copB – Probable copper-transporting P-type ATPase B, Staphylococcus aureus

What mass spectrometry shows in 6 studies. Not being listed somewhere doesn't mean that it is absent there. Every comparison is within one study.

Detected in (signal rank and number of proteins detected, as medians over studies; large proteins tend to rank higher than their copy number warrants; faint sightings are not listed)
  cultured cells: rank 740 of 1400 (6 studies, 450 to 1300)

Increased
  6 µM L15 (5 h) vs DMSO [Staphylococcus aureus USA300 Lac (JE2) cells]: 1.9x (n=4)
  6 h vs 3 h of growth [cells of Staphylococcus aureus USA300 LAC grown in TSB]: 1.6x (n=4)
  16 h vs 3 h of growth [cells of Staphylococcus aureus USA300 LAC grown in TSB]: 1.9x (n=4)
  growth in milk vs growth on BHI [Staphylococcus aureus JE2 (MRSA) cultures grown on agar]: 2.7x (n=5)
  growth in milk vs growth on bovine serum [Staphylococcus aureus JE2 (MRSA) cultures grown on agar]: 2.4x (n=5)

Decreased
  Stk1 (pknB) disruption vs control sdrE disruption [Staphylococcus aureus USA300 JE2 transposon mutants grown overnight in Todd Hewitt broth]: 1.8x (n=4)

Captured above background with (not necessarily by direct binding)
  3 µM L15 probe vs DMSO [Staphylococcus aureus USA300 Lac (JE2) cells, UV-irradiated, biotin-clicked and streptavidin-enriched]: 2x (n=4)